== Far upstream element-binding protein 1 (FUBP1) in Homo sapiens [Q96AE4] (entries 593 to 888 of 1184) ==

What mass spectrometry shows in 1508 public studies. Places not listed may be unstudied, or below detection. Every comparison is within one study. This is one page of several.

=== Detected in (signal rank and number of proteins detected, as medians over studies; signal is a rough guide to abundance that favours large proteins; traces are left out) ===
HFF-1 cells  rank 700 of 4700 (4 studies, 480 to 1100)
decidua  rank 450 of 1900 (1 study)
vertebra  rank 780 of 5700 (1 study)
hepatic stellate cells  rank 830 of 6400 (1 study)
diffuse intrinsic pontine glioma cells  rank 530 of 2600 (1 study)
MDA-MB-231 cells  rank 680 of 4300 (38 studies, middle half 540 to 840)
alveoli  rank 390 of 1400 (1 study)
2102Ep cells  rank 590 of 3200 (1 study)
MUTZ-3 cells  rank 670 of 4200 (1 study)
cardiac organoids  rank 760 of 5200 (2 studies, 560 to 960)
enteroids  rank 830 of 6300 (1 study)
renal proximal tubular epithelial cells (Homo sapiens with BK polyomavirus)  rank 910 of 7500 (1 study)
NCI-H1975 cells  rank 780 of 5500 (2 studies, 740 to 820)
blood neutrophils  rank 620 of 3500 (10 studies, middle half 530 to 770)
subplate  rank 300 of 830 (1 study)
exocrine pancreas parenchyma  rank 520 of 2500 (1 study)
Huh7 cells (Homo sapiens with Zika virus)  rank 450 of 1800 (1 study)
metastatic tumor  rank 490 of 2100 (1 study)
glomeruli  rank 430 of 1600 (3 studies, 420 to 700)
bone marrow mesenchymal stromal cells  rank 750 of 4800 (2 studies, 570 to 930)
SiHa cells  rank 410 of 1400 (1 study)
BT12 cells  rank 520 of 2400 (1 study)
BT-20 cells  rank 840 of 6000 (2 studies, 670 to 1000)
IMR-90 cells  rank 940 of 7500 (1 study)
CuFi-5 cells  rank 660 of 3700 (1 study)
gastric tumor tissue  rank 420 of 1500 (1 study)
dental pulp stem cells  rank 730 of 4400 (1 study)
dermis  rank 530 of 2300 (3 studies, 380 to 600)
lung  rank 600 of 2900 (10 studies, middle half 510 to 680)
Huh-7 Lunet cells  rank 580 of 2700 (1 study)
dermal fibroblasts  rank 800 of 5000 (9 studies, middle half 580 to 1200)
glioblastoma  rank 680 of 3600 (7 studies, 260 to 930)
menstrual blood-derived mesenchymal stem cells  rank 410 of 1300 (1 study)
colorectal tumor  rank 720 of 4000 (5 studies, 490 to 2200)
white blood cells  rank 520 of 2100 (2 studies, 360 to 680)
Ishikawa cells  rank 830 of 5400 (2 studies, 670 to 1000)
MO3.13 cells  rank 490 of 1800 (4 studies, 300 to 650)
Huh7 cells (Homo sapiens with Dengue virus)  rank 490 of 1800 (1 study)
gingival fibroblasts (Homo sapiens with Human alphaherpesvirus 1)  rank 830 of 5200 (1 study)
PC-3 cells  rank 830 of 5200 (9 studies, middle half 360 to 1100)
colon mucosa  rank 710 of 3700 (4 studies, 460 to 1100)
testis  rank 720 of 3900 (2 studies, 440 to 1000)
gingival epithelial cells  rank 390 of 1100 (1 study)
prostate  rank 590 of 2500 (4 studies, 250 to 1000)
ileum  rank 700 of 3500 (1 study)
patient-derived tumoroids  rank 960 of 6600 (1 study)
granulosa cells  rank 740 of 4000 (4 studies, 410 to 960)
LM2 cells  rank 1000 of 7400 (1 study)
GAMG cells  rank 950 of 6600 (1 study)
placental villi  rank 670 of 3200 (1 study)
LS174T cells  rank 810 of 4700 (2 studies, 260 to 1400)
HT-1080 cells  rank 810 of 4600 (4 studies, 480 to 810)
MDA-MB-415 cells  rank 760 of 4000 (1 study)
KGN cells  rank 760 of 4100 (3 studies, 650 to 780)
adrenal gland  rank 960 of 6300 (3 studies, 540 to 1200)
pancreatic stellate cells  rank 620 of 2600 (2 studies, 570 to 670)
glomerulus  rank 520 of 1800 (4 studies, 440 to 660)
neutrophils  rank 670 of 3100 (4 studies, 520 to 1300)
skin  rank 690 of 3200 (12 studies, middle half 660 to 1000)
MDA-MB-435 cells  rank 560 of 2000 (1 study)
OCI-AML2 cells  rank 820 of 4400 (2 studies, 290 to 1400)
HCA2 fibroblasts  rank 550 of 2000 (1 study)
stem cell-derived cardiomyocyte aggregates  rank 780 of 4000 (1 study)
intrahepatic cholangiocarcinoma cell lines  rank 640 of 2700 (1 study)
gingival crevicular fluid (Homo sapiens with microbial community)  rank 620 of 2500 (1 study)
podocytes  rank 650 of 2700 (2 studies, 570 to 720)
HFF-1 cells (Homo sapiens with Monkeypox virus)  rank 700 of 3000 (1 study)
OMM2.5 cells  rank 730 of 3400 (1 study)
U-87 MG cells  rank 690 of 3000 (3 studies, 630 to 1100)
nasal mucosa  rank 810 of 4000 (1 study)
iPSC-derived astrocytes  rank 1100 of 6800 (4 studies, 500 to 1800)
breast lobules  rank 390 of 900 (1 study)
dentate gyrus  rank 910 of 4900 (1 study)
AML blasts  rank 990 of 5800 (2 studies, 320 to 1600)
ovary  rank 780 of 3600 (2 studies, 560 to 1000)
Huh7 cells (Homo sapiens with Poliovirus)  rank 550 of 1800 (1 study)
Panc 10.05 cells  rank 960 of 5500 (1 study)
adipose-derived stem cells  rank 720 of 3100 (1 study)
glioblastoma stem cells  rank 710 of 2900 (2 studies, 360 to 1100)
leukocytes  rank 390 of 880 (1 study)
OCI cells  rank 710 of 2900 (1 study)
pleura  rank 990 of 5500 (1 study)
distal colon  rank 530 of 1600 (1 study)
pelvis  rank 990 of 5400 (1 study)
iPSC-derived cortical neurons  rank 990 of 5500 (2 studies, 190 to 1800)
proximal colon  rank 530 of 1600 (1 study)
bone marrow mesenchymal progenitor cells  rank 800 of 3500 (1 study)
monocyte-derived mature dendritic cells  rank 860 of 3900 (1 study)
LGG275 astrocytoma cells  rank 1000 of 5300 (1 study)
air-liquid interface bronchial epithelial cultures (Homo sapiens with Rhinovirus C)  rank 600 of 1900 (1 study)
prefrontal cortex  rank 980 of 5100 (2 studies, 680 to 1300)
tumor interstitial fluid  rank 660 of 2200 (1 study)
thyroid  rank 610 of 1900 (3 studies, 500 to 980)
HepaRG cells  rank 650 of 2200 (3 studies, 570 to 820)
jejunal enteroids  rank 1100 of 6700 (1 study)
triple-negative breast cancer cells  rank 670 of 2300 (1 study)
small intestine epithelium  rank 420 of 890 (1 study)
monocyte-derived dendritic cells  rank 650 of 2100 (1 study)
fibroblastic foci  rank 640 of 2000 (2 studies, 620 to 650)
BxPC-3 cells  rank 830 of 3300 (3 studies, 290 to 840)
monocytes (Homo sapiens with Zika virus)  rank 770 of 2800 (1 study)
primary hepatocytes  rank 1100 of 5400 (2 studies, 960 to 1100)
mature monocyte-derived dendritic cells  rank 890 of 3800 (1 study)
monocyte-derived macrophages  rank 1000 of 5000 (8 studies, middle half 930 to 1100)
meibomian gland carcinoma cells  rank 880 of 3800 (1 study)
skin dermal-epidermal junction  rank 440 of 920 (1 study)
VM-Cub-1 cells  rank 710 of 2400 (1 study)
embryo  rank 500 of 1200 (1 study)
alveolar type 2 epithelial cells  rank 740 of 2600 (1 study)
aortic valve  rank 900 of 3800 (1 study)
endometrium  rank 920 of 4000 (1 study)
monocyte-derived mature dendritic cells (Homo sapiens with Human alphaherpesvirus 2)  rank 910 of 3900 (1 study)
paraganglioma  rank 860 of 3500 (1 study)
lung microvascular endothelial cells  rank 1000 of 4600 (1 study)
hippocampal graft (Homo sapiens with Mus musculus)  rank 1300 of 7600 (1 study)
epidermal keratinocytes  rank 800 of 2900 (3 studies, 410 to 1200)
iPSC-derived skeletal muscle cells  rank 510 of 1200 (1 study)
monocyte-derived mature dendritic cells (Homo sapiens with Human alphaherpesvirus 1)  rank 930 of 3900 (1 study)
cardiac fibroblasts  rank 850 of 3200 (2 studies, 720 to 980)
HCC38 cells  rank 470 of 960 (1 study)
blastocyst  rank 1100 of 5800 (1 study)
terminal ileum  rank 590 of 1500 (1 study)
lung alveoli  rank 630 of 1700 (1 study)
pancreatic ductal adenocarcinoma xenograft (Homo sapiens with Mus musculus)  rank 810 of 2800 (1 study)
testicular peritubular cells  rank 780 of 2600 (2 studies, 700 to 850)
BE(2)-C cells  rank 1100 of 5400 (2 studies, 370 to 1900)
jejunal mucosa  rank 1300 of 6400 (1 study)
foreskin fibroblasts  rank 860 of 3000 (3 studies, 610 to 920)
kidney  rank 880 of 3200 (7 studies, 580 to 1600)
tubulointerstitium  rank 570 of 1300 (1 study)
bone marrow stromal cells  rank 850 of 2800 (2 studies, 730 to 970)
mature monocyte-derived dendritic cells (Homo sapiens with human herpesvirus 2)  rank 1000 of 3800 (1 study)
SK-MEL-239 cells  rank 1100 of 4700 (1 study)
heart left ventricle  rank 1200 of 5500 (3 studies, 870 to 2100)
endometrial organoids  rank 530 of 1100 (1 study)
metastatic pancreatic ductal adenocarcinoma tumor  rank 1400 of 7000 (1 study)
right atrium  rank 1200 of 5200 (2 studies, 950 to 1400)
carotid artery  rank 760 of 2200 (1 study)
myotubes  rank 820 of 2500 (3 studies, 420 to 1100)
lymph node  rank 740 of 2000 (1 study)
urinary bladder  rank 1100 of 4600 (1 study)
placenta  rank 660 of 1600 (3 studies, 620 to 950)
mature monocyte-derived dendritic cells (Homo sapiens with human herpesvirus 1)  rank 1000 of 3800 (1 study)
microglia  rank 1400 of 7200 (1 study)
intestinal organoid monolayers (Homo sapiens with microbial community)  rank 1300 of 6300 (1 study)
spinal cord  rank 480 of 820 (1 study)
skin organoid epidermis  rank 1400 of 7100 (1 study)
mammary xenograft tumor (Homo sapiens with Mus musculus)  rank 1500 of 8100 (1 study)
cerebellum  rank 1000 of 3700 (5 studies, 570 to 1900)
breast  rank 810 of 2300 (6 studies, 540 to 1200)
anterior lens capsule  rank 1300 of 5500 (1 study)
coronary artery smooth muscle cells  rank 1000 of 3600 (2 studies, 950 to 1100)
pelvis bone marrow  rank 1300 of 5500 (1 study)
jejunal enterocytes  rank 1400 of 6200 (1 study)
liver spheroids  rank 1100 of 3700 (2 studies, 850 to 1300)
subcutaneous adipose tissue  rank 1100 of 3900 (3 studies, 920 to 2700)
cytotrophoblast progenitor cells  rank 960 of 2900 (1 study)
blood plasma  rank 460 of 670 (1 study)
Purkinje cells  rank 1100 of 3400 (1 study)
glioblastoma tumor  rank 1000 of 3100 (1 study)
gastric tumor stroma  rank 710 of 1500 (1 study)
C3A cells  rank 1100 of 3400 (1 study)
MDA-MB-231-LM2 cells  rank 1400 of 5600 (1 study)
kidney cortex  rank 1000 of 3100 (3 studies, 160 to 1000)
amniotic fluid cells  rank 950 of 2700 (1 study)
meningioma  rank 740 of 1600 (2 studies, 670 to 800)
HFFF-TERT fibroblasts (Homo sapiens with human cytomegalovirus)  rank 1400 of 5800 (1 study)
mature scar  rank 700 of 1400 (1 study)
HMEC-1 cells  rank 1100 of 3300 (1 study)
duodenum  rank 720 of 1500 (1 study)
Tig120 fibroblasts  rank 1100 of 3500 (1 study)
ileal surface epithelium  rank 610 of 1100 (1 study)
heart  rank 1100 of 3500 (4 studies, 840 to 1600)
maternal-fetal contact region  rank 660 of 1200 (1 study)
macrophages  rank 1100 of 3600 (2 studies, 1000 to 1300)
cerebellar cortex  rank 640 of 1100 (2 studies, 280 to 1000)
HLE-B3 cells  rank 1300 of 4600 (1 study)
teratoma  rank 1100 of 3400 (1 study)
liver  rank 1300 of 4700 (20 studies, middle half 1100 to 1600)
cardiac microtissue  rank 1100 of 3300 (1 study)
iris  rank 1000 of 2800 (1 study)
anus  rank 990 of 2600 (1 study)
myospheres  rank 980 of 2500 (1 study)
left ventricle  rank 1400 of 5000 (5 studies, 1100 to 1600)
olfactory bulb  rank 1000 of 2700 (1 study)
bile  rank 910 of 2000 (2 studies, 560 to 1300)
skull  rank 1300 of 4200 (2 studies, 1100 to 1600)
left ventricle myocardium  rank 1100 of 2800 (1 study)
thrombus  rank 990 of 2300 (1 study)
follicular fluid  rank 640 of 980 (1 study)
cultured adipocytes  rank 1600 of 6000 (1 study)
3D intestinal model  rank 680 of 1100 (1 study)
midbrain organoids  rank 1400 of 4400 (2 studies, 230 to 2500)
entorhinal cortex  rank 1500 of 4800 (1 study)
esophageal epithelium  rank 1100 of 2500 (1 study)
brown adipocytes  rank 1200 of 3100 (1 study)
brain  rank 1400 of 4500 (4 studies, 1100 to 2000)
white matter  rank 1600 of 5200 (2 studies, 1500 to 1600)
RD cells (Homo sapiens with Enterovirus A71)  rank 1100 of 2600 (1 study)
bronchoalveolar lavage fluid  rank 960 of 2000 (3 studies, 920 to 2300)
perirhinal cortex  rank 1500 of 4900 (1 study)
intestinal epithelial cell monolayers  rank 1600 of 5500 (1 study)
left atrium  rank 1600 of 5300 (1 study)
stratum corneum  rank 1300 of 3500 (1 study)
nasal secretions  rank 820 of 1400 (1 study)
pancreatic tumor stroma  rank 970 of 1900 (1 study)
dorsolateral prefrontal cortex  rank 1200 of 2800 (1 study)
premotor cortex  rank 1400 of 3700 (1 study)
skeletal muscle  rank 1200 of 2700 (11 studies, middle half 1000 to 1500)
myocardium  rank 1200 of 2800 (1 study)
pancreatic stroma  rank 1000 of 2000 (1 study)
chorionic villi  rank 880 of 1500 (1 study)
bile duct  rank 1200 of 2800 (2 studies, 380 to 2000)
hippocampus  rank 1500 of 4200 (3 studies, 1200 to 1800)
circulating osteoprogenitor cells  rank 1200 of 2900 (1 study)
high-grade glioma  rank 1300 of 3500 (2 studies, 560 to 2100)
soleus muscle  rank 1600 of 4700 (2 studies, 1000 to 2100)
olfactory mucosa  rank 1300 of 3300 (1 study)
iPSC-derived macrophages  rank 1600 of 4500 (4 studies, 760 to 1700)
visceral adipose tissue  rank 1100 of 2000 (2 studies, 870 to 1200)
skeletal muscle myotubes  rank 1400 of 3400 (2 studies, 1100 to 1600)
drain fluid  rank 910 of 1500 (1 study)
hepatocytes  rank 1400 of 3500 (7 studies, 1200 to 2000)
blood serum  rank 870 of 1300 (1 study)
cerebral cortex  rank 1600 of 4600 (6 studies, 180 to 2400)
2-cell embryo  rank 1900 of 6100 (1 study)
KM12 cells  rank 1800 of 5500 (2 studies, 640 to 2900)
frontal cortex  rank 1600 of 4100 (3 studies, 1400 to 1700)
CA1 region of hippocampus  rank 1800 of 5300 (1 study)
hepatocyte spheroids  rank 1400 of 3200 (3 studies, 1100 to 1600)
thoracic aorta  rank 2100 of 6800 (1 study)
germinal vesicle oocytes  rank 2000 of 6000 (1 study)
interventricular septum  rank 1900 of 5400 (1 study)
mural thrombus  rank 1100 of 1700 (1 study)
limbal epithelial stem cells  rank 1700 of 4100 (1 study)
substantia nigra  rank 1900 of 5000 (2 studies, 1700 to 2000)
organotypic epidermis  rank 2200 of 6700 (1 study)
intermediate monocytes  rank 1700 of 4100 (1 study)
PC-3 and PC-3M cells  rank 1400 of 2600 (1 study)
BJ fibroblasts  rank 1400 of 2500 (1 study)
adipocytes  rank 1700 of 3700 (2 studies, 1000 to 2300)
carotid atherosclerotic plaque  rank 1500 of 3000 (2 studies, 1100 to 1900)
infrarenal aorta  rank 1400 of 2300 (1 study)
WI-38 cells  rank 1400 of 2500 (1 study)
trigeminal ganglion  rank 1400 of 2300 (1 study)
amnion  rank 1300 of 2100 (1 study)
adrenal medulla  rank 1400 of 2400 (1 study)
femoral artery  rank 1800 of 3600 (1 study)
skull bone marrow  rank 2000 of 4300 (1 study)
mitral valve  rank 1600 of 3000 (1 study)
meninges  rank 1700 of 3100 (1 study)
sonicate fluid  rank 1600 of 2700 (1 study)
sensorimotor cortex  rank 1800 of 3200 (1 study)
iPSC-derived cardioids  rank 2100 of 4600 (1 study)
tear fluid  rank 1700 of 3000 (3 studies, 1600 to 1800)
medulla oblongata  rank 1700 of 2900 (1 study)
middle temporal gyrus  rank 1800 of 3200 (1 study)
occipital cortex  rank 2000 of 3800 (1 study)
skeletal muscle fibers  rank 1600 of 2400 (2 studies, 1600 to 1700)
parietal cortex  rank 2000 of 3700 (1 study)
right atrial appendage  rank 2100 of 3900 (1 study)
intracellular in epithelial cells (Pseudomonas aeruginosa with Homo sapiens)  rank 2200 of 4200 (1 study)
vertebra bone marrow  rank 2500 of 5400 (1 study)
epithelial cells  rank 1900 of 2900 (1 study)
HFF cells infected with parasites (Toxoplasma gondii with Homo sapiens)  rank 2200 of 4000 (1 study)
muscle-tendon tissue  rank 1900 of 3000 (1 study)
placenta barrier model  rank 3000 of 7000 (1 study)
temporal lobe  rank 2300 of 3800 (1 study)
KM12L4a cells  rank 3000 of 5600 (1 study)
temporal cortex  rank 3300 of 5300 (1 study)

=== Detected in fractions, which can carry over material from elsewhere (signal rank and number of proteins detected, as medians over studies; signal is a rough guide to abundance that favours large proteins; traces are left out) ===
P493-6 cells, membranes  rank 33 of 2700 (1 study)
HEK293T cells, gel filtration complex fractions  rank 32 of 1500 (1 study)
SHEP21N cells, membranes  rank 63 of 3200 (1 study)
U2OS cells, nucleus  rank 67 of 3100 (1 study)
HD-MB03 cells, nucleus  rank 63 of 2200 (1 study)
kidney organoids, cellular fraction  rank 98 of 4100 (1 study)
HEK293 cells, nucleoplasm  rank 100 of 3700 (2 studies, 80 to 120)
HEK293F cells, nucleus  rank 120 of 5100 (1 study)
OE21 cells, culture medium  rank 62 of 1200 (1 study)
HEK293 cells, soluble fraction  rank 130 of 4300 (1 study)
SU-DHL-5 cells, chromatin  rank 120 of 3400 (1 study)
fibroblasts, nucleus  rank 180 of 6600 (1 study)
fibroblasts, nucleus (Homo sapiens with Murine respirovirus)  rank 190 of 6600 (1 study)
fetal cortex cerebroids, cellular CHAPS-soluble fraction  rank 140 of 2700 (1 study)
KU812 cells, RNA-binding proteome  rank 110 of 1400 (1 study)
pancreatic cancer cell lines, cell surface  rank 180 of 3600 (1 study)
Kelly cells, culture medium  rank 84 of 690 (1 study)
colorectal cancer cell lines, culture medium  rank 210 of 4100 (1 study)
MDA-MB-231 cells, nucleus  rank 240 of 4600 (1 study)
K562 cells, NP-40-soluble fraction  rank 270 of 5400 (1 study)
HEK293 cells, culture medium  rank 190 of 2500 (1 study)
fetal cortex cerebroids, soluble ECM fraction  rank 210 of 2800 (1 study)
kidney organoids, extracellular matrix  rank 230 of 3500 (1 study)
NB-19 cells, culture medium  rank 110 of 750 (1 study)
PANC-1 cells, culture medium  rank 220 of 2800 (1 study)
BLaER1 cells, chromatin  rank 280 of 4800 (1 study)